GAPC3 (Glyceraldehyde-3-phosphate dehydrogenase 3, cytosolic) in Zea mays

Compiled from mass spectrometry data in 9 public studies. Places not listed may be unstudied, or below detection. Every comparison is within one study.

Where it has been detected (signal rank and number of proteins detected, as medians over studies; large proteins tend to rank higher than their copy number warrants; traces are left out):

- root | rank 2 of 2200 (3 studies, 1 to 99)
- root (Zea mays with Herbaspirillum seropedicae) | rank 6 of 1000 (1 study)
- embryo | rank 8 of 1700 (1 study)
- callus | rank 8 of 1400 (1 study)
- leaf | rank 670 of 1200 (1 study)

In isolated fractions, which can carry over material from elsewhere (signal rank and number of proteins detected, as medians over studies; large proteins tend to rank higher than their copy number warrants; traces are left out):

- leaf, depleted of abundant proteins | rank 94 of 2100 (1 study)
- root apoplast, apoplastic fluid | rank 140 of 1200 (1 study)
- root, soluble fraction | rank 150 of 1100 (1 study)

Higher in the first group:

- callus induced from immature embryo (one month) vs immature embryo, in callus induced in culture from immature zygotic embryos of maize Tuxpeño VS-535 vs immature zygotic embryos of maize Tuxpeño VS-535: 1.5-fold (n=3)
- callus induced from mature embryo (one month) vs mature embryo, in callus induced in culture from mature zygotic embryos of maize Tuxpeño VS-535 vs mature zygotic embryos of maize Tuxpeño VS-535: 2.2-fold (n=3)
- low nitrogen (10% N) vs high nitrogen (100% N), in leaves of popcorn inbred line L80 (low nitrogen use efficiency) at V6 stage: 1.8-fold (n=3)